**Taxilin alpha (Txlna) in Rattus norvegicus [B2GV14]**

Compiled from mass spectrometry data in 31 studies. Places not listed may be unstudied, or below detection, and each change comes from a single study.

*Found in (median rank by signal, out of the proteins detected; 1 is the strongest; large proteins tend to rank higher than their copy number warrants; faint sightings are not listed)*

* heart primordium [no. 720 of 7200 (1 study)]
* primitive heart tube [no. 1000 of 7100 (1 study)]
* R28 cells [no. 820 of 4200 (1 study)]
* neurointermediate lobe of pituitary [no. 1300 of 7400 (2 studies, 800 to 1700)]
* cardiomyocytes [no. 1400 of 5500 (1 study)]
* INS-1 cells [no. 1400 of 5000 (1 study)]
* INS-1E cells [no. 1700 of 6300 (2 studies, 920 to 2500)]
* Sertoli cells [no. 2100 of 4400 (1 study)]
* astrocytes [no. 2000 of 3700 (1 study)]
* NR8383 cells [no. 2600 of 6000 (1 study)]
* spinal cord [no. 2800 of 6900 (2 studies, 1700 to 4000)]
* PC12 cells [no. 2200 of 3900 (1 study)]
* glomerulus [no. 2800 of 6200 (1 study)]
* spermatocytes [no. 2400 of 4300 (1 study)]
* oligodendrocyte precursor cells [no. 2100 of 3400 (1 study)]
* liver [no. 2700 of 5300 (2 studies, 2300 to 3100)]
* heart [no. 3400 of 6500 (2 studies, 2900 to 4000)]
* bone marrow mesenchymal stromal cells [no. 3700 of 7300 (1 study)]
* cortical neurons [no. 3000 of 4700 (1 study)]
* kidney tubules [no. 3400 of 5900 (1 study)]
* right atrium [no. 3600 of 5700 (1 study)]
* left atrium [no. 3500 of 5600 (1 study)]
* hippocampus [no. 3600 of 5600 (3 studies, 2700 to 3700)]
* left ventricle [no. 3700 of 5400 (1 study)]
* right ventricle [no. 3700 of 5300 (1 study)]
* cultured neuronal cells [no. 4100 of 6300 (1 study)]
* kidney [no. 4800 of 7600 (2 studies, 4600 to 4900)]
* frontal cortex [no. 4600 of 6700 (1 study)]

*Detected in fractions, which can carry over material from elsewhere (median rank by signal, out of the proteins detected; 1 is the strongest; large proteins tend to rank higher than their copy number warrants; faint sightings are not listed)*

* INS-1E cells, membranes [no. 1700 of 9300 (1 study)]

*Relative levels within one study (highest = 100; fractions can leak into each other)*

* fractions of INS-1E cells: membranes 100, cytoplasm 62, whole 59, nucleus 17

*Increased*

* hearts of young Sprague-Dawley rats, males and females pooled | doxorubicin vs saline | 1.5-fold (n=6)

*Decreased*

* rat RCS chondrosarcoma cells | Torin1 vs untreated, Fam134a knockout | 1.6-fold (n=4)

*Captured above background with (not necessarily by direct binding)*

* RFP-Trap pull-downs from neonatal rat ventricular myocytes | PDE2A2-mCherry pull-down vs mCherry alone | 2-fold (n=3)

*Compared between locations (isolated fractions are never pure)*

* Rattus norvegicus INS-1E cells | nucleus vs total lysate | 3.7-fold lower (n=3)